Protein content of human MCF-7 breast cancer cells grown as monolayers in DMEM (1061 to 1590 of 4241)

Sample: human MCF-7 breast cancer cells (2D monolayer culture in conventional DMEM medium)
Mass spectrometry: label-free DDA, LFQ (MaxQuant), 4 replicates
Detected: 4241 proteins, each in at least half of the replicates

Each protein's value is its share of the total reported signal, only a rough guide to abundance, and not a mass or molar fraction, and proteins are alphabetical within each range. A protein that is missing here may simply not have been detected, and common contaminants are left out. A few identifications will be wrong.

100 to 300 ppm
Actin-like protein 6A (ACTL6A); RAC-alpha serine/threonine-protein kinase (AKT1); Delta-1-pyrroline-5-carboxylate synthase (ALDH18A1); Aldehyde dehydrogenase family 3 member A2 (ALDH3A2); AP-1 complex subunit gamma-1 (AP1G1); AP-1 complex subunit mu-2 (AP1M2); Acylamino-acid-releasing enzyme (APEH); Arfaptin-1 (ARFIP1); ADP-ribosylation factor-like protein 1 (ARL1); V-type proton ATPase catalytic subunit A (ATP6V1A); Brain acid soluble protein 1 (BASP1); D-beta-hydroxybutyrate dehydrogenase, mitochondrial (BDH1); Ribosome biogenesis protein BRX1 homolog (BRIX1); Caprin-1 (CAPRIN1); Chromobox protein homolog 1 (CBX1); Coiled-coil domain-containing protein 6 (CCDC6); Pre-mRNA-processing factor 17 (CDC40); Protein CDV3 homolog (CDV3); Chromosome alignment-maintaining phosphoprotein 1 (CHAMP1); MICOS complex subunit MIC19 (CHCHD3); Charged multivesicular body protein 1b (CHMP1B); Charged multivesicular body protein 4b (CHMP4B); CDGSH iron-sulfur domain-containing protein 1 (CISD1); CDGSH iron-sulfur domain-containing protein 2 (CISD2).
Clathrin interactor 1 (CLINT1); Cytochrome c oxidase assembly factor 3 homolog, mitochondrial (COA3); Coatomer subunit gamma-1 (COPG1); COP9 signalosome complex subunit 2 (COPS2); COP9 signalosome complex subunit 6 (COPS6); Coatomer subunit zeta-1 (COPZ1); Ubiquinone biosynthesis monooxygenase COQ6, mitochondrial (COQ6); Cytochrome c oxidase copper chaperone (COX17); Adapter molecule crk (CRK); Casein kinase II subunit alpha (Csnk2a1); Catenin beta-1 (CTNNB1); Cullin-5 (CUL5); Homeobox protein cut-like 1 (CUX1); Aspartate--tRNA ligase, mitochondrial (DARS2); Putative hydrolase DDAH2 (DDAH2); Density-regulated protein (DENR); Dehydrogenase/reductase SDR family member 7 (DHRS7); 2-oxoadipate dehydrogenase complex component E1 (DHTKD1); DnaJ homolog subfamily A member 1 (DNAJA1); DnaJ homolog subfamily B member 1 (DNAJB1); Thymidylate kinase (DTYMK); Cytoplasmic dynein 1 light intermediate chain 1 (DYNC1LI1); EF-hand domain-containing protein D1 (EFHD1); Eukaryotic translation initiation factor 5 (EIF5).
Emerin (EMD); Ribosomal RNA small subunit methyltransferase NEP1 (EMG1); Endoplasmic reticulum metallopeptidase 1 (ERMP1); Phenylalanine--tRNA ligase beta subunit (FARSB); RNA 2'-O-methyltransferase FBLL1 (FBLL1); Ferrochelatase, mitochondrial (FECH); Far upstream element-binding protein 3 (FUBP3); RNA-binding protein FXR1 (FXR1); H/ACA ribonucleoprotein complex subunit 1 (GAR1); Trans-acting T-cell-specific transcription factor GATA-3 (GATA3); Lysosomal acid glucosylceramidase (GBA1); Glutaredoxin-related protein 5, mitochondrial (GLRX5); Glycolipid transfer protein (GLTP); Glia maturation factor beta (GMFB); N-acetylglucosamine-6-sulfatase (GNS); G-rich sequence factor 1 (GRSF1); Gelsolin (GSN); Hippocalcin-like protein 1 (HPCAL1); Heat shock protein beta-8 (HSPB8); Importin-7 (IPO7); IST1 homolog (IST1); Integrin beta-1 (ITGB1); Kinesin-1 heavy chain (KIF5B); Lon protease homolog, mitochondrial (LONP1).
U6 snRNA-associated Sm-like protein LSm5 (LSM5); U6 snRNA-associated Sm-like protein LSm6 (LSM6); Acyl-protein thioesterase 1 (LYPLA1); Mitogen-activated protein kinase 3 (MAPK3); Methionine--tRNA ligase, cytoplasmic (MARS1); DNA replication licensing factor MCM3 (MCM3); Midkine (MDK); Protein LYRIC (MTDH); Unconventional myosin-Vc (MYO5C); Nuclear cap-binding protein subunit 1 (NCBP1); NADH dehydrogenase [ubiquinone] 1 alpha subcomplex subunit 10, mitochondrial (NDUFA10); NADH dehydrogenase [ubiquinone] iron-sulfur protein 2, mitochondrial (NDUFS2); NADH dehydrogenase [ubiquinone] flavoprotein 1, mitochondrial (NDUFV1); NADH dehydrogenase [ubiquinone] flavoprotein 2, mitochondrial (NDUFV2); Na(+)/H(+) exchange regulatory cofactor NHE-RF2 (NHERF2); Protein Niban 2 (NIBAN2); Nuclear receptor-binding protein (NRBP1); RNA cytosine C(5)-methyltransferase NSUN2 (NSUN2); Nucleobindin-1 (NUCB1); Nuclear migration protein nudC (NUDC); Nuclear pore glycoprotein p62 (NUP62); 2-oxoglutarate dehydrogenase complex component E1 (OGDH); Bifunctional 3'-phosphoadenosine 5'-phosphosulfate synthase 1 (PAPSS1); Prenylcysteine oxidase 1 (PCYOX1).
Programmed cell death protein 4 (PDCD4); Pyruvate dehydrogenase E1 component subunit alpha, somatic form, mitochondrial (PDHA1); Pyruvate dehydrogenase E1 component subunit beta, mitochondrial (PDHB); Pyridoxal kinase (PDXK); Astrocytic phosphoprotein PEA-15 (PEA15); Peroxisomal membrane protein 11B (PEX11B); 6-phosphogluconolactonase (PGLS); PHD finger-like domain-containing protein 5A (PHF5A); Phosphatidylinositol 5-phosphate 4-kinase type-2 gamma (PIP4K2C); Phosphatidylinositol transfer protein alpha isoform (PITPNA); DNA-directed RNA polymerases I, II, and III subunit RPABC3 (POLR2H); Protein phosphatase 1A (PPM1A); cAMP-dependent protein kinase type I-alpha regulatory subunit (PRKAR1A); Protein arginine N-methyltransferase 5 (PRMT5); Protein PRRC1 (PRRC1); 26S proteasome non-ATPase regulatory subunit 10 (PSMD10); 26S proteasome non-ATPase regulatory subunit 14 (PSMD14); 26S proteasome non-ATPase regulatory subunit 7 (PSMD7); 26S proteasome non-ATPase regulatory subunit 8 (PSMD8); 26S proteasome non-ATPase regulatory subunit 9 (PSMD9); Tyrosine-protein phosphatase non-receptor type 11 (PTPN11); Tyrosine-protein phosphatase non-receptor type 6 (PTPN6); Peptidyl-tRNA hydrolase 2, mitochondrial (PTRH2); Apoptosis-associated speck-like protein containing a CARD (PYCARD).
Partner of Y14 and mago (PYM1); Glutamine--tRNA ligase (QARS1); Nicotinate-nucleotide pyrophosphorylase [carboxylating] (QPRT); Rab11 family-interacting protein 1 (RAB11FIP1); Ras-related protein Rab-27B (RAB27B); Ras-related protein Ral-B (RALB); RNA-binding protein 4 (RBM4); ATP-dependent DNA helicase Q1 (RECQL); Rho-related GTP-binding protein RhoC (Rhoc); 2-iminobutanoate/2-iminopropanoate deaminase (RIDA); Replication protein A 70 kDa DNA-binding subunit (RPA1); SUMO-activating enzyme subunit 1 (SAE1); Small COPII coat GTPase SAR1B (SAR1B); Scinderin (SCIN); Signal peptidase complex catalytic subunit SEC11A (SEC11A); Protein transport protein Sec31A (SEC31A); Septin-11 (SEPTIN11); Splicing factor 3B subunit 6 (SF3B6); Solute carrier family 12 member 2 (SLC12A2); Mitochondrial dicarboxylate carrier (SLC25A10); WD40 repeat-containing protein SMU1 (SMU1); U1 small nuclear ribonucleoprotein 70 kDa (SNRNP70); U2 small nuclear ribonucleoprotein A' (SNRPA1); Sorting nexin-2 (SNX2).
Signal peptidase complex subunit 3 (SPCS3); Squalene monooxygenase (SQLE); Signal recognition particle receptor subunit beta (SRPRB); Signal transducing adapter molecule 2 (STAM2); Serine-threonine kinase receptor-associated protein (STRAP); Translational activator of cytochrome c oxidase 1 (TACO1); TBC1 domain family member 15 (TBC1D15); Transcription factor A, mitochondrial (TFAM); Thyroid hormone receptor-associated protein 3 (THRAP3); Nucleolysin TIAR (TIAL1); Talin-1 (TLN1); Transportin-1 (TNPO1); Transportin-2 (TNPO2); Mitochondrial import receptor subunit TOM70 (TOMM70); Torsin-1A-interacting protein 1 (TOR1AIP1); E3 ubiquitin/ISG15 ligase TRIM25 (TRIM25); Tubulin--tyrosine ligase-like protein 12 (TTLL12); Tubulin beta-6 chain (TUBB6); Thioredoxin, mitochondrial (TXN2); Thioredoxin reductase 1, cytoplasmic (TXNRD1); Ubiquitin-associated protein 2-like (UBAP2L); Ubiquilin-4 (UBQLN4); Nucleolar transcription factor 1 (UBTF); Uridine 5'-monophosphate synthase (UMPS).
Regulator of nonsense transcripts 1 (UPF1); Cytochrome b-c1 complex subunit 8 (UQCRQ); Protein VAC14 homolog (VAC14); Vacuolar protein sorting-associated protein 29 (VPS29); Methylosome protein WDR77 (WDR77); Exportin-T (XPOT); 5'-3' exoribonuclease 2 (XRN2); BUB3-interacting and GLEBS motif-containing protein ZNF207 (ZNF207).

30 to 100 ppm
ATP-binding cassette sub-family B member 6 (ABCB6); Very long-chain specific acyl-CoA dehydrogenase, mitochondrial (ACADVL); Aminoacylase-1 (ACY1); Double-stranded RNA-specific adenosine deaminase (ADAR); Acireductone dioxygenase (ADI1); Adipose-secreted signaling protein (ADISSP); Proteasomal ubiquitin receptor ADRM1 (ADRM1); Adenylosuccinate synthetase isozyme 2 (ADSS2); S-adenosylhomocysteine hydrolase-like protein 1 (AHCYL1); Allograft inflammatory factor 1-like (AIF1L); Adenylate kinase 4, mitochondrial (AK4); Aldo-keto reductase family 1 member A1 (AKR1A1); Delta-aminolevulinic acid dehydratase (ALAD); Annexin A11 (ANXA11); AP-1 complex subunit sigma-1A (AP1S1); AP-2 complex subunit mu (AP2M1); AP-2 complex subunit sigma (AP2S1); Apoptosis inhibitor 5 (API5); Rho guanine nucleotide exchange factor 16 (ARHGEF16); Armadillo repeat-containing protein 10 (ARMC10); Sarcoplasmic/endoplasmic reticulum calcium ATPase 3 (ATP2A3); ATP synthase F(0) complex subunit j, mitochondrial (ATP5MJ); V-type proton ATPase subunit d 1 (ATP6V0D1); Apoptosis regulator BAX (BAX); Basal cell adhesion molecule (BCAM); Pre-mRNA-splicing factor SPF27 (BCAS2); Branched-chain-amino-acid aminotransferase, mitochondrial (BCAT2); Serine hydrolase BPHL (BPHL).
eIF5-mimic protein 1 (BZW2); Multifunctional protein CAD (CAD); Calpastatin (CAST); Catalase (CAT); Coiled-coil domain-containing protein 12 (CCDC12); CD59 glycoprotein (CD59); CDP-diacylglycerol--inositol 3-phosphatidyltransferase (CDIPT); Centrin-2 (CETN2); Craniofacial development protein 1 (CFDP1); Protein cholesin (CHLSN); Charged multivesicular body protein 1a (CHMP1A); Charged multivesicular body protein 3 (CHMP3); Cysteine and histidine-rich domain-containing protein 1 (CHORDC1); Chromatin target of PRMT1 protein (CHTOP); Cytoskeleton-associated protein 4 (CKAP4); Cytoskeleton-associated protein 5 (CKAP5); Methylosome subunit pICln (CLNS1A); N-acylneuraminate cytidylyltransferase (CMAS); Calponin-2 (CNN2); 2',3'-cyclic-nucleotide 3'-phosphodiesterase (CNP); Coatomer subunit gamma-2 (COPG2); COP9 signalosome complex subunit 3 (COPS3); Crk-like protein (CRKL); Quinone oxidoreductase (CRYZ); Tyrosine-protein kinase CSK (CSK); C-terminal-binding protein 1 (CTBP1); C-terminal-binding protein 2 (Ctbp2); CTP synthase 1 (CTPS1).
CTP synthase 2 (CTPS2); Lysosomal protective protein (CTSA); Cathepsin B (CTSB); Cullin-1 (Cul1); Cytochrome b-245 chaperone 1 (CYBC1); Cytoplasmic FMR1-interacting protein 1 (CYFIP1); CXXC motif containing zinc binding protein (CZIB); Drebrin-like protein (DBNL); Dynactin subunit 1 (DCTN1); Dynactin subunit 2 (DCTN2); Epithelial discoidin domain-containing receptor 1 (DDR1); ATP-dependent RNA helicase DDX18 (DDX18); ATP-dependent RNA helicase DDX42 (DDX42); Probable ATP-dependent RNA helicase DDX46 (DDX46); Dihydrofolate reductase (DHFR); Diablo IAP-binding mitochondrial protein (DIABLO); Dihydrolipoyllysine-residue acetyltransferase component of pyruvate dehydrogenase complex, mitochondrial (DLAT); DnaJ homolog subfamily C member 8 (DNAJC8); DnaJ homolog subfamily C member 9 (DNAJC9); Deoxyribonuclease-2-alpha (DNASE2); Dynamin-1-like protein (DNM1L); Dolichol-phosphate mannosyltransferase subunit 1 (DPM1); Developmentally-regulated GTP-binding protein 1 (DRG1); D-aminoacyl-tRNA deacylase 1 (DTD1); Cytoplasmic dynein 1 intermediate chain 2 (DYNC1I2); Dynein light chain Tctex-type 1 (DYNLT1); Enoyl-CoA delta isomerase 2 (ECI2); Early endosome antigen 1 (EEA1).
EH domain-containing protein 1 (EHD1); Eukaryotic translation initiation factor 2A (EIF2A); Translation initiation factor eIF2B subunit alpha (EIF2B1); Eukaryotic translation initiation factor 3 subunit J (EIF3J); Eukaryotic translation initiation factor 4E-binding protein 1 (EIF4EBP1); Elongator complex protein 1 (ELP1); Erlin-2 (ERLIN2); Extended synaptotagmin-2 (ESYT2); Constitutive coactivator of PPAR-gamma-like protein 1 (FAM120A); Protein FAM50A (FAM50A); Protein FAM83B (FAM83B); Protein FAM98B (FAM98B); Flotillin-2 (FLOT2); Fibronectin (FN1); pre-rRNA 2'-O-ribose RNA methyltransferase FTSJ3 (FTSJ3); Ras GTPase-activating protein-binding protein 2 (G3BP2); Galactose mutarotase (GALM); Polypeptide N-acetylgalactosaminyltransferase 2 (GALNT2); Guanidinoacetate N-methyltransferase (GAMT); GRIP and coiled-coil domain-containing protein 2 (GCC2); Lysophospholipase D GDPD3 (GDPD3); PDZ domain-containing protein GIPC1 (GIPC1); Beta-galactosidase (GLB1); Guanine nucleotide-binding protein-like 1 (GNL1); Glucosamine-6-phosphate deaminase 1 (GNPDA1); EKC/KEOPS complex subunit GON7 (GON7); GPI-anchor transamidase component GPAA1 (GPAA1); Glycerol-3-phosphate dehydrogenase 1-like protein (GPD1L).
COP9 signalosome complex subunit 1 (GPS1); Glyoxylate reductase/hydroxypyruvate reductase (GRHPR); Glutathione S-transferase Mu 4 (GSTM4); General transcription factor 3C polypeptide 5 (GTF3C5); GTP-binding protein 4 (GTPBP4); Histone H1.10 (H1-10); Hydroxyacylglutathione hydrolase, mitochondrial (HAGH); Histone acetyltransferase type B catalytic subunit (HAT1); Host cell factor 1 (HCFC1); Vigilin (HDLBP); HEAT repeat-containing protein 1 (HEATR1); HEAT repeat-containing protein 6 (HEATR6); 3-hydroxyisobutyrate dehydrogenase, mitochondrial (HIBADH); Protein HID1 (HID1); Adenosine 5'-monophosphoramidase HINT2 (HINT2); Porphobilinogen deaminase (HMBS); High mobility group protein HMG-I/HMG-Y (HMGA1); E3 ubiquitin-protein ligase HUWE1 (HUWE1); Isoleucine--tRNA ligase, mitochondrial (IARS2); Insulin-degrading enzyme (IDE); Isocitrate dehydrogenase [NAD] subunit gamma, mitochondrial (IDH3G); Gamma-interferon-inducible lysosomal thiol reductase (IFI30); 2-hydroxyacyl-CoA lyase 2 (ILVBL); Inositol polyphosphate 4-phosphatase type II (INPP4B); Integrin alpha-2 (ITGA2); Integrin alpha-V (ITGAV); Inositol-tetrakisphosphate 1-kinase (ITPK1); Isovaleryl-CoA dehydrogenase, mitochondrial (IVD).
Alpha-ketoglutarate dehydrogenase component 4 (KGD4); Kinesin-like protein KIF23 (KIF23); Importin subunit alpha-3 (KPNA4); KRR1 small subunit processome component homolog (KRR1); Ragulator complex protein LAMTOR1 (LAMTOR1); Ragulator complex protein LAMTOR3 (LAMTOR3); La-related protein 1 (LARP1); Mitochondrial proton/calcium exchanger protein (LETM1); Protein LLP homolog (LLPH); Lysophosphatidylcholine acyltransferase 1 (LPCAT1); Lipopolysaccharide-responsive and beige-like anchor protein (LRBA); Leucine-rich repeat-containing protein 47 (LRRC47); Leucine-rich repeat flightless-interacting protein 1 (LRRFIP1); Protein LSM14 homolog A (LSM14A); Lanosterol synthase (LSS); Ly6/PLAUR domain-containing protein 3 (LYPD3); Acyl-protein thioesterase 2 (Lypla2); Cation-dependent mannose-6-phosphate receptor (M6PR); Dual specificity mitogen-activated protein kinase kinase 2 (MAP2K2); MARCKS-related protein (MARCKSL1); Mitochondrial antiviral-signaling protein (MAVS); NADP-dependent malic enzyme (ME1); MTOR-associated protein MEAK7 (MEAK7); 7SK snRNA methylphosphate capping enzyme (MEPCE); Methionine aminopeptidase 1 (METAP1); Methionine aminopeptidase 2 (METAP2); Major facilitator superfamily domain-containing protein 10 (MFSD10); Malectin (MLEC).
MOB kinase activator 1A (MOB1A/MOB1B); Large ribosomal subunit protein mL39 (MRPL39); Large ribosomal subunit protein mL46 (MRPL46); Large ribosomal subunit protein mL49 (MRPL49); Large ribosomal subunit protein mL53 (MRPL53); DNA mismatch repair protein Msh2 (MSH2); Cytochrome c oxidase subunit 1 (MT-CO1); Metastasis-associated protein MTA2 (MTA2); Myotubularin-related protein 12 (MTMR12); Mevalonate kinase (MVK); MYG1 exonuclease (MYG1); Myosin-10 (MYH10); Unconventional myosin-Ib (MYO1B); N-alpha-acetyltransferase 10 (NAA10); N-alpha-acetyltransferase 50 (NAA50); N-acetyl-D-glucosamine kinase (NAGK); Gamma-soluble NSF attachment protein (NAPG); Arylamine N-acetyltransferase 1 (NAT1); Nck-associated protein 1 (NCKAP1); Protein NDRG3 (NDRG3); NADH dehydrogenase [ubiquinone] 1 alpha subcomplex subunit 5 (NDUFA5); NADH dehydrogenase [ubiquinone] 1 alpha subcomplex subunit 9, mitochondrial (NDUFA9); NADH dehydrogenase [ubiquinone] 1 beta subcomplex subunit 11, mitochondrial (NDUFB11); NADH dehydrogenase [ubiquinone] 1 beta subcomplex subunit 4 (NDUFB4); NADH dehydrogenase [ubiquinone] 1 beta subcomplex subunit 6 (NDUFB6); NADH dehydrogenase [ubiquinone] 1 beta subcomplex subunit 9 (NDUFB9); NADH-ubiquinone oxidoreductase 75 kDa subunit, mitochondrial (NDUFS1); NADH dehydrogenase [ubiquinone] iron-sulfur protein 5 (NDUFS5).
H/ACA ribonucleoprotein complex subunit 2 (NHP2); MKI67 FHA domain-interacting nucleolar phosphoprotein (NIFK); Protein NipSnap homolog 3A (NIPSNAP3A); Omega-amidase NIT2 (NIT2); Glycylpeptide N-tetradecanoyltransferase 1 (NMT1); Nucleolar and coiled-body phosphoprotein 1 (NOLC1); 28S rRNA (cytosine(4447)-C(5))-methyltransferase (NOP2); Probable aminopeptidase NPEPL1 (NPEPL1); GTPase NRas (NRAS); Sterol-4-alpha-carboxylate 3-dehydrogenase, decarboxylating (NSDHL); NudC domain-containing protein 1 (NUDCD1); Oxidized purine nucleoside triphosphate hydrolase (NUDT1); Nuclear pore complex protein Nup205 (NUP205); Ornithine aminotransferase, mitochondrial (OAT); OCIA domain-containing protein 1 (OCIAD1); Oxysterol-binding protein 1 (OSBP); Osteoclast-stimulating factor 1 (OSTF1); Serine/threonine-protein kinase OSR1 (OXSR1); Protein kinase C and casein kinase substrate in neurons protein 2 (PACSIN2); Partitioning defective 6 homolog beta (PARD6B); Programmed cell death protein 10 (PDCD10); Programmed cell death protein 5 (PDCD5); Sister chromatid cohesion protein PDS5 homolog B (PDS5B); ATP-dependent 6-phosphofructokinase, muscle type (PFKM); Serine/threonine-protein phosphatase PGAM5, mitochondrial (PGAM5); Phosphopentomutase (PGM2); Glycerol-3-phosphate phosphatase (PGP); Peptidyl-prolyl cis-trans isomerase NIMA-interacting 1 (PIN1).
Pirin (PIR); Presequence protease, mitochondrial (PITRM1); Pleckstrin homology domain-containing family F member 1 (PLEKHF1); Multifunctional procollagen lysine hydroxylase and glycosyltransferase LH3 (PLOD3); Mitochondrial-processing peptidase subunit beta (PMPCB); Phosphomevalonate kinase (PMVK); Pyridoxine-5'-phosphate oxidase (PNPO); Pogo transposable element with ZNF domain (POGZ); Peptidyl-prolyl cis-trans isomerase E (PPIE); Peptidyl-prolyl cis-trans isomerase F, mitochondrial (PPIF); Peptidyl-prolyl cis-trans isomerase-like 1 (PPIL1); Periplakin (PPL); Protein phosphatase methylesterase 1 (PPME1); Serine/threonine-protein phosphatase 2A 55 kDa regulatory subunit B alpha isoform (PPP2R2A); Serine/threonine-protein phosphatase 5 (PPP5C); Serine/threonine-protein phosphatase 6 catalytic subunit (PPP6C); cAMP-dependent protein kinase catalytic subunit alpha (PRKACA); Pre-mRNA-processing factor 6 (PRPF6); Ribose-phosphate pyrophosphokinase 2 (PRPS2); 26S proteasome non-ATPase regulatory subunit 5 (PSMD5); Polypyrimidine tract-binding protein 3 (PTBP3); Prostaglandin reductase 2 (PTGR2); Tyrosine-protein phosphatase non-receptor type 1 (PTPN1); Putative peptidyl-tRNA hydrolase PTRHD1 (PTRHD1); Transcriptional regulator protein Pur-beta (PURB); Pseudouridylate synthase 7 homolog (PUS7); Peroxisomal membrane protein 4 (PXMP4); Ras-related protein Rab-25 (RAB25).
Ras-related protein Rab-35 (RAB35); Guanine nucleotide exchange factor MSS4 (RABIF); E3 SUMO-protein ligase RanBP2 (RANBP2); Ras-related protein Rap-1A (RAP1A); Ras-related protein Rap-2c (RAP2C); Ras GTPase-activating protein 1 (RASA1); Serine hydrolase RBBP9 (RBBP9); RNA-binding protein 25 (RBM25); RNA-binding protein 39 (RBM39); Reticulocalbin-1 (RCN1); Reticulocalbin-2 (RCN2); REST corepressor 1 (RCOR1); Receptor expression-enhancing protein 6 (REEP6); Regulator of microtubule dynamics protein 1 (RMDN1); Required for meiotic nuclear division protein 1 homolog (RMND1); RNA-binding protein with serine-rich domain 1 (RNPS1); Rho-associated protein kinase 2 (ROCK2); Reactive oxygen species modulator 1 (ROMO1); Ribosomal protein uL24-like (RPL26L1); Ribonucleoside-diphosphate reductase large subunit (RRM1); Protein S100-A4 (S100A4); Histone deacetylase complex subunit SAP18 (SAP18); Spliceosome associated factor 3, U4/U6 recycling protein (SART3); Ribosome maturation protein SBDS (SBDS); Secretory carrier-associated membrane protein 1 (SCAMP1); Secretory carrier-associated membrane protein 2 (SCAMP2); Lysosome membrane protein 2 (SCARB2); Protein transport protein Sec24C (SEC24C).
Protein transport protein Sec61 subunit alpha isoform 1 (SEC61A1/SEC61A2); Protein transport protein Sec61 subunit beta (SEC61B); Protein transport protein Sec61 subunit gamma (SEC61G); Leukocyte elastase inhibitor (SERPINB1); Small glutamine-rich tetratricopeptide repeat-containing protein alpha (SGTA); Serine hydroxymethyltransferase, cytosolic (SHMT1); Superkiller complex protein 8 (SKIC8); ADP/ATP translocase 1 (SLC25A4); SWI/SNF-related matrix-associated actin-dependent regulator of chromatin subfamily A member 5 (SMARCA5); Structural maintenance of chromosomes protein 3 (SMC3); U5 small nuclear ribonucleoprotein 40 kDa protein (SNRNP40); U2 small nuclear ribonucleoprotein B'' (SNRPB2); Sorting nexin-1 (SNX1); Sorting nexin-5 (SNX5); Sperm protein associated with the nucleus on the X chromosome A (SPANXA1/SPANXB1); Signal peptide peptidase-like 2A (SPPL2A); Spectrin beta chain, non-erythrocytic 1 (SPTBN1); Sorcin (SRI); Signal recognition particle subunit SRP68 (SRP68); Serrate RNA effector molecule homolog (SRRT); Serine/arginine-rich splicing factor 10 (SRSF10); Double-stranded RNA-binding protein Staufen homolog 1 (STAU1); Serine/threonine-protein kinase 38 (STK38); Dolichyl-diphosphooligosaccharide--protein glycosyltransferase subunit STT3A (STT3A); Dolichyl-diphosphooligosaccharide--protein glycosyltransferase subunit STT3B (STT3B); Syntaxin-4 (STX4); Protein SGT1 homolog (SUGT1); Synaptotagmin-like protein 2 (SYTL2).
Deoxyribonuclease TATDN1 (TATDN1); Transcription elongation regulator 1 (TCERG1); THO complex subunit 3 (THOC3); THUMP domain-containing protein 1 (THUMPD1); Fructose-2,6-bisphosphatase TIGAR (TIGAR); Mitochondrial import inner membrane translocase subunit Tim10 (TIMM10); Mitochondrial import inner membrane translocase subunit Tim13 (TIMM13); Mitochondrial import inner membrane translocase subunit TIM44 (TIMM44); Mitochondrial import inner membrane translocase subunit Tim9 (TIMM9); TIP41-like protein (TIPRL); Translation machinery-associated protein 16 (TMA16); Bax inhibitor 1 (TMBIM6); Transmembrane emp24 domain-containing protein 4 (TMED4); Protein kish-A (TMEM167A); Transmembrane protein 33 (TMEM33); Protein O-mannosyl-transferase TMTC3 (TMTC3); 182 kDa tankyrase-1-binding protein (TNKS1BP1); DNA topoisomerase 2-beta (TOP2B); Tumor protein p53-inducible protein 11 (TP53I11); Tripeptidyl-peptidase 2 (TPP2); Nucleoprotein TPR (TPR); E3 ubiquitin-protein ligase TRIM33 (TRIM33); CCA tRNA nucleotidyltransferase 1, mitochondrial (TRNT1); Transformation/transcription domain-associated protein (TRRAP); Thiosulfate sulfurtransferase (TST); Tetratricopeptide repeat protein 1 (TTC1); Tubulin beta-2B chain (TUBB2B); Twinfilin-2 (TWF2).
Thioredoxin reductase 2, mitochondrial (TXNRD2); U2 snRNP-associated SURP motif-containing protein (U2SURP); SUMO-activating enzyme subunit 2 (UBA2); Ubiquitin-like modifier-activating enzyme 6 (UBA6); Ubiquitin domain-containing protein UBFD1 (UBFD1); Ubiquilin-1 (UBQLN1); UDP-glucose:glycoprotein glucosyltransferase 1 (UGGT1); UTP--glucose-1-phosphate uridylyltransferase (UGP2); Protein unc-45 homolog A (UNC45A); Ubiquitin carboxyl-terminal hydrolase 39 (USP39); Ubiquitin carboxyl-terminal hydrolase 7 (USP7); Vesicle-associated membrane protein 8 (VAMP8); Vinculin (VCL); Vacuolar protein sorting-associated protein 11 homolog (VPS11); Vacuolar protein sorting-associated protein 45 (VPS45); Synaptobrevin homolog YKT6 (YKT6); YTH domain-containing family protein 3 (YTHDF3); CAAX prenyl protease 1 homolog (ZMPSTE24).